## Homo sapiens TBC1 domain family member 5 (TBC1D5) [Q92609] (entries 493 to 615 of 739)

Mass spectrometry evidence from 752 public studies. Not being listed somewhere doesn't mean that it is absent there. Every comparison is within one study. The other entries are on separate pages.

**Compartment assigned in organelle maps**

• cytosol, including cytoskeleton	HCC827 cells, MCF7 cells, U251 cells

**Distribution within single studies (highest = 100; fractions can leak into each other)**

• pleura cancer cell lines 100, thyroid cancer cells 88, haematopoietic and lymphoid cancer cell lines 81, central nervous system cancer cell lines 77, down to upper aerodigestive tract cancer cell lines 41
• T47D cells 100, SUM149PT cells 82, HCC1143 cells 78, CAL-51 cells 74, down to BT-20 cells 53
• foreskin fibroblasts 100, embryoid bodies 67, induced pluripotent stem cells 50
• TOM-1 cells cell surface 100, KOPN-8 cells cell surface 77, BEL-1 cells cell surface 77, SUP-B15 cells cell surface 60, down to RS4;11 cells cell surface 20
• OCI-AML3 cells 100, MM1 cells 70, SIG-M5 cells 67, RS4;11 cells 66, down to UT-7 cells 10
• A375 cells 100, RPMI-7951 cells 85, SK-MEL-1 cells 76, G-361 cells 75, down to SH-4 cells 42
• Jurkat cells 100, SK-N-AS cells 32, CAL-33 cells 25, HEK293T cells 17
• RPE1 cells 100, U2OS cells 54, HCT116 cells 53, HEK293T cells 26
• SNU-387 cells 100, SNU-182 cells 31, HLE cells 29, Huh7 cells 25, down to PH5CH hepatocytes 9
• Jurkat cells 100, BLM cells 96, MCF7 cells 93, SK-MEL-2 cells 87, down to A431 cells 35
• MIA PaCa-2 cells 100, AsPC-1 cells 92, Panc 10.05 cells 60, PANC-1 cells 52, down to SW1990 cells 32
• SNU-387 cells 100, SNU-182 cells 32, HLE cells 29, Huh7 cells 26, down to PH5CH cells 10
• A2780 cells 100, SK-OV-3 cells 83, ES-2 cells 71, IGROV1 cells 62, down to CaOV3 cells 23
• fractions of neural stem cells: cytosol 100, whole 83, nucleus 19
• NOMO-1 cells 100, MOLM-16 cells 88, K562 cells 46
• fractions of HEK293T cells: REEP5-positive ER membrane vesicles 100, whole 52, microsomes 42

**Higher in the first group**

• 22Rv1 prostate cancer cells vs benign RWPE-1 cells, both in MEM — human 22Rv1 prostate cancer cells vs human RWPE-1 benign prostate epithelial cells — 2.9x (n=3)
• SARS-CoV-2 infection (24 h) vs mock — human Calu-3 cells — 1.4x (n=3)
• embryoid body differentiation vs undifferentiated stem cells — embryoid bodies differentiated from human HS980 embryonic stem cells vs human HS980 embryonic stem cells — 1.4x (n=3)
• ATP5MG-tFT expression vs no fusion protein — human HEK293 Flp-In T-REx cells — quantified only in ATP5MG-tFT (n=4)
• ATP5F1B knockout vs wild type — human HEK293 cells — 1.5x (n=3)
• day 2 vs day 0 of neuronal differentiation — H9 human embryonic stem cells differentiating into induced neurons by NGN2 induction — 1.4x (n=2)
• day 4 vs day 0 of neuronal differentiation — H9 human embryonic stem cells differentiating into induced neurons by NGN2 induction — 1.8x (n=2)
• day 6 vs day 0 of neuronal differentiation — H9 human embryonic stem cells differentiating into induced neurons by NGN2 induction — 1.8x (n=2)
• day 8 vs day 0 of neuronal differentiation — H9 human embryonic stem cells differentiating into induced neurons by NGN2 induction — 1.8x (n=2); this study has 3 more such comparisons
• ATG12 knockout vs wild type — human H9 embryonic stem cell-derived induced neurons at day 20 of differentiation — 1.3x (n=4)
• day 4 of differentiation vs day 0 iPSCs — human Ff-I01 iPSCs differentiated into hepatocyte-like cells in 2D culture — 1.5x (n=2)
• PUM2 siRNA vs non-targeting siRNA — human KGN granulosa tumor cells — 2x (n=3)
• hepatocellular carcinoma tumor vs adjacent non-tumor tissue — liver tissue from patients with hepatocellular carcinoma — 2.2x (n=124)
• bicalutamide-resistant vs parental — human LNCaP prostate cancer cells grown as 3D organoids in matrix — 2x (n=4)
• apalutamide-resistant vs parental — human LNCaP prostate cancer cells grown as 3D organoids in matrix — 1.6x (n=4)
• LNCaP prostate cancer cells vs benign RWPE-1 cells, both in MEM — human LNCaP prostate cancer cells vs human RWPE-1 benign prostate epithelial cells — 1.8x (n=3)
• long-term estrogen-deprived (LTED) cells in their own estrogen-free medium vs parental cells in normal medium — human MCF7 breast cancer cells — 1.6x (n=3)
• radioresistant vs parental (radiosensitive) — human MDA-MB-231 triple-negative breast cancer cells — 2.2x (n=3)
• DOT1L inhibitor plus EZH2 inhibitor vs DMSO — human OCI-Ly8 diffuse large B cell lymphoma cells — 1.5x (n=4)
• pancreatic ductal adenocarcinoma vs normal — formalin-fixed paraffin-embedded pancreas tissue from people — 1.9x (n=9)
• PC3 prostate cancer cells vs benign RWPE-1 cells, both in MEM — human PC3 prostate cancer cells vs human RWPE-1 benign prostate epithelial cells — 2.6x (n=3)
• day 8 vs day 0 of neuronal induction, 2D culture — human ReNcell neural stem cells differentiated into neurons — 1.4x (n=2)
• day 18 vs day 0 of neuronal induction, 2D culture — human ReNcell neural stem cells differentiated into neurons — 1.4x (n=2)
• 4 days vs 0 min of differentiation — human pluripotent stem cells differentiating into cerebral organoids — 1.3x (n=4)
• 8 days vs 0 min of differentiation — human pluripotent stem cells differentiating into cerebral organoids — 1.4x (n=4)
• GPX1 shRNA knockdown vs non-targeting control shRNA — human T-5H-FC#1 myxoid liposarcoma model cells transduced with lentiviral shRNA, grown as adherent monolayer cultures — 1.8x (n=3)
• 2% DMSO vs N2B27 medium without DMSO — human naive pluripotent stem cells differentiated in 2D culture toward trophectoderm — 2.1x
• 1 mM glyoxal (48 h) vs untreated — primary human umbilical vein endothelial cells (HUVEC) — 2x (n=4)

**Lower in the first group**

• dBET6-resistant vs parental — human A1847 ovarian cancer cells — 3.2x (n=4)
• CR-1-31-B (10 nM, 36 h) vs DMSO — human A375 melanoma cells — 2x (n=4)
• CR-1-31-B (10 nM, 36 h) vs DMSO — BRAF-inhibitor-resistant human A375R melanoma cells selected with PLX4032 — 1.9x (n=4)
• MDM2 knockout vs non-targeting control, both infected with SARS-CoV-2 — human A549 lung adenocarcinoma cells expressing ACE2 and H2B-mRFP, infected with SARS-CoV-2 — 1.6x (n=4)
• TGS1 knockdown vs control shRNA — human acute myeloid leukaemia cells — 1.9x (n=3)
• osteogenic induction for 14 days vs growth medium (day 0), mock control cells — human ASC/TERT1 adipose-derived mesenchymal stem cells carrying an empty vector — 1.7x (n=3)
• EBV infection (2 days) vs uninfected — primary B cells isolated from human peripheral blood and cultured — 1.7x (n=3)
• EBV infection (4 days) vs uninfected — primary B cells isolated from human peripheral blood and cultured — 1.8x (n=3)
• EBV infection (7 days) vs uninfected — primary B cells isolated from human peripheral blood and cultured — 1.6x (n=3)
• EBV infection (14 days) vs uninfected — primary B cells isolated from human peripheral blood and cultured — 1.5x (n=3)
• EBV infection (28 days) vs uninfected — primary B cells isolated from human peripheral blood and cultured — 1.7x (n=3)
• 24 h after induction vs uninduced, both DMSO vehicle — chromatin fraction of human BLaER1 cells — 1.6x (n=3)
• cortical organoids (IDMA medium) vs undifferentiated iPSCs — 10-week cortical organoids differentiated from human induced pluripotent stem cells vs human induced pluripotent stem cells (UCLiOO017-A-1 line) — 1.5x (n=3)
• cortical organoids (BrainPhys medium) vs undifferentiated iPSCs — 10-week cortical organoids differentiated from human induced pluripotent stem cells vs human induced pluripotent stem cells (UCLiOO017-A-1 line) — 6.7x (n=3)
• STM METTL3 inhibitor vs DMSO — cultured human cells — 1.5x (n=4)
• 30 days of differentiation vs undifferentiated stem cells — human neocortex-derived neuroepithelial stem cell cultures — 1.8x (n=3)
• 60 days of differentiation vs undifferentiated stem cells — human neocortex-derived neuroepithelial stem cell cultures — 3.4x (n=3)
• doxycycline-induced EWSR1-FLI1 knockdown vs untreated — human EW-7 Ewing sarcoma cells with doxycycline-inducible EWSR1-FLI1 shRNA — 1.7x (n=3)
• MG132 vs DMSO in complete medium — human HEK293T cells — 2x (n=4)
• MG132 vs DMSO in cysteine-free medium — human HEK293T cells — 2.4x (n=4)
• HNF4A DNA-binding domain deletion vs wild type, at day 9 — hepatic progenitor cells (day 9 of differentiation) derived from human embryonic stem cells — 1.8x (n=4)
• HCMV infection (72 h) vs mock, in wild-type cells — human HFF-1 foreskin fibroblasts — 1.7x (n=4)
• miR-940 overexpression vs control pre-miR transfection — human HT-1080 fibrosarcoma cells — 1.8x (n=4)
• day 7 vs day 0 of differentiation — human imBMEP-A immortalized bone marrow erythroid progenitor cells — 2.1x (n=8)
• iPSC 201B7 vs parental dermal fibroblasts — human induced pluripotent stem cells 201B7 vs human dermal fibroblasts HDF1388 in culture — 1.7x (n=3)
• day 60 vs day 5 of maturation, cTnC D65A mutant — human iPSC-derived cardiomyocytes — 4.3x (n=3)
• basal-out suspension culture vs Matrigel culture, both in differentiation medium for 6 days — human jejunal enteroids derived from adult stem cells — 2.1x (n=4)
• apical-out suspension culture vs Matrigel culture, both in differentiation medium for 6 days — human jejunal enteroids derived from adult stem cells — 1.9x (n=4)
• ATP6V1E1 knockdown vs non-targeting control — lysosomes isolated by Lyso-IP from human K562 CRISPRi cells (total lysosomal extract) — 1.4x (n=3)
• imatinib-resistant ImR vs parental K562, both drug-free — human K562 chronic myeloid leukemia cells and their imatinib-resistant derivative ImR — 1.4x (n=4)
• M1 macrophages vs monocytes — monocyte-derived myeloid cells from healthy human blood donors vs monocytes from healthy human blood donors — 2.9x (n=3)
• cisplatin-resistant vs cisplatin-sensitive — human MDA-MB-231 triple-negative breast cancer cells — 1.7x (n=3)
• MDA-MB-231 triple-negative breast cancer cells vs non-tumorigenic MCF-10A cells — human MDA-MB-231 breast cancer cells vs human MCF-10A breast epithelial cells — 1.9x (n=9)
• CP-456773 (125 µg/mL, 24 h) vs untreated — human MOLM-13 acute myeloid leukemia cells — 1.5x (n=3)
• 100 nM crenolanib vs DMSO control — extracellular vesicles secreted by human MOLM-14 acute myeloid leukemia cells — 1.3x (n=3)
• day 10 vs day 1 of differentiation, without IGF1 — primary human myotubes differentiated in culture from skeletal muscle myoblasts in serum-free medium — 1.5x (n=4)
• day 10 vs day 1 of differentiation, with IGF1 — primary human myotubes differentiated in culture from skeletal muscle myoblasts in serum-free medium — 1.6x (n=4)
• 500 nM brequinar (7 days) vs DMSO — human PaTu-8902 pancreatic cancer cells — 1.5x (n=3)
• 5 uM brequinar (7 days) vs DMSO — human PaTu-8902 pancreatic cancer cells — 1.8x (n=3)
• long-term zinc treatment vs untreated — human PC-3 prostate cancer cells — 2.2x (n=3)
• miR-143 mimic vs scrambled control miRNA — primary human retinal endothelial cells — 1.9x (n=4)
• palbociclib alone (enlarged) vs palbociclib plus Torin1 for 6 days — human RPE1 cells arrested in G1 with palbociclib — 1.4x (n=3)
• CTCF degradation by IAA (24 h) vs untreated — human SEM B-cell acute lymphoblastic leukemia cells carrying an auxin-inducible degron on CTCF — 1.5x (n=3)
• CTCF degradation by IAA (48 h) vs untreated — human SEM B-cell acute lymphoblastic leukemia cells carrying an auxin-inducible degron on CTCF — 1.8x (n=3)
• Sertoli cell only syndrome vs obstructive azoospermia with normal spermatogenesis — formalin-fixed paraffin-embedded testis biopsies from men with azoospermia — 19x (n=9)
• 20 nm ammonium gold nanoparticles (15 µg/mL, 24 h) vs untreated — undifferentiated human THP-1 monocytic cells — 1.6x (n=3)
• Semliki Forest virus infection vs mock — human THP-1 cells — 1.7x (n=4)
• etoposide-resistant WERI-ETOR vs parental WERI-RB1 — human WERI-RB1 retinoblastoma cells — 1.6x (n=5)

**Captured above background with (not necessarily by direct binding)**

• mycBirA*-Rab25 vs mycBirA* alone — streptavidin pull-downs from human A2780 ovarian cancer cells expressing mycBirA* — quantified only in Rab25 (n=4)
• biotin labeling vs no biotin, both after bafilomycin A1 pretreatment — streptavidin pull-downs from human cells expressing miniTurbo-OPTN-GFP — 12x (n=4)
• GFP-METTL9 pull-down vs GFP alone — GFP-Trap pull-downs from human HEK-293 T-REx Flp-In cells — quantified only in GFP-METTL9 (n=3)
• GFP-NRBP1 pull-down vs wild-type cells (no GFP), untreated — anti-GFP pull-downs from human HEK293 cells — 2.1x (n=5, technical repeats)
• HA-miniTurboID-DPP9 S730A pull-down vs cells without bait, both with thapsigargin — streptavidin pull-downs of biotinylated proteins from human HEK293 DPP9 knockout Flp-In T-REx cells — quantified only in mTB-DPP9 S730A bait (n=2)
• TurboID-TMEM192 vs cytosolic TurboID-NES, both after starvation and replenishment — streptavidin pull-downs of biotinylated proteins from human Flp-In T-REx 293 cells expressing TurboID fusions — 4.2x (n=3)
• active ARL5B (Q70L) bait vs BioID2 alone — NeutrAvidin pull-downs of biotinylated proteins from human HEK293T cells expressing mitochondria-targeted BioID2 fusions — quantified only in ARL5B active (n=3)
• HA-GABARAP-L2 WT pull-down vs HA-only control — anti-HA pull-downs from human HEK293T cells — quantified only in GABARAP-L2 WT (n=3)
• HA-GABARAP-L2 S87/88A pull-down vs HA-only control — anti-HA pull-downs from human HEK293T cells — quantified only in S87/88A (n=3)
• HA-GABARAP-L2 S87/88D pull-down vs HA-only control — anti-HA pull-downs from human HEK293T cells — quantified only in S87/88D (n=3)
• late endosome/lysosome APEX2 (LAMTOR1) vs cytosolic APEX2 (NES) — streptavidin pull-downs of APEX2-biotinylated proteins from human HEK293T cells — 2.6x (n=3)
• OPTN E50K-BirA* pull-down vs BirA* alone — streptavidin pull-downs from human hTERT RPE-1 cells after biotin labelling — 2.5x (n=2)
• anti-DCAF1 pull-down vs IgG pull-down, VPR08 (300)-treated cells — immunoprecipitates from human JJN3 myeloma cells — 2x (n=3)
• UltraID-MALT1 wild type vs UltraID-P2A-MALT1 control — streptavidin pull-downs of biotin-labelled proteins from MALT1-knockout Jurkat cells reconstituted with UltraID constructs — 5.1x (n=3)
• GFP-GABARAPL2 pull-down vs GFP-3xFLAG alone — anti-GFP pull-downs from human MCF-7 cells expressing doxycycline-induced GFP-tagged proteins — quantified only in GABARAPL2 (n=4)
• GFP-LC3B pull-down vs GFP-3xFLAG alone — anti-GFP pull-downs from human MCF-7 cells expressing doxycycline-induced GFP-tagged proteins — quantified only in LC3B (n=4)
• IFNAR1-TurboID vs Lyn11-GFP-TurboID, both with IFN-α2 for 20 min — streptavidin pull-downs of biotinylated proteins from human MRC-5/hTERT lung fibroblasts expressing TurboID fusions — 2.5x (n=3)
• BirA-KINDLIN3 vs wild type, both with biotin — streptavidin pull-downs from human NB4 promyelocytic leukemia cells differentiated with ATRA for 7 days — 3.1x (n=3)
• SLAP-Flag pull-down vs control pull-down — anti-Flag pull-downs from human SW620 colorectal cancer cells — 3.6x (n=3)
• surface-biotinylated capture vs control capture, normoxia — streptavidin pull-downs from human U87MG glioma cells — 4.3x (n=3)
• endocytosed biotinylated capture vs control capture, normoxia — streptavidin pull-downs from human U87MG glioma cells — 4.4x (n=3)
• endocytosed biotinylated capture vs control capture, hypoxia — streptavidin pull-downs from human U87MG glioma cells — 4.6x (n=3)

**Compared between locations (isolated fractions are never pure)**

• late vs early endosomes, infected without amphotericin B — Homo sapiens A549 cells — 1.5x higher (n=3)
• primary adipocytes vs stromal vascular fraction — Homo sapiens — 1.6x lower (n=7)
• nucleus vs cytosol, resting cells — Homo sapiens CD4+ T cells — 2.6x lower (n=3)
• membrane/organelle fraction vs cytosol, resting cells — Homo sapiens CD4+ T cells — 1.5x lower (n=3)
• FOXJ1-positive vs FOXJ1-negative epithelium — laser-microdissected epithelial cells from human fallopian tube lesions and high-grade serous carcinoma — 1.8x lower (n=25)
• fibroblasts vs iPSCs — Homo sapiens — 2x higher (n=3)
• foreskin fibroblasts vs HS980 embryonic stem cells — Homo sapiens — 1.6x higher (n=3)
• microsomes vs cell lysate — human HEK293T cells expressing cleavable epitope-tagged REEP5 — 1.4x lower (n=3)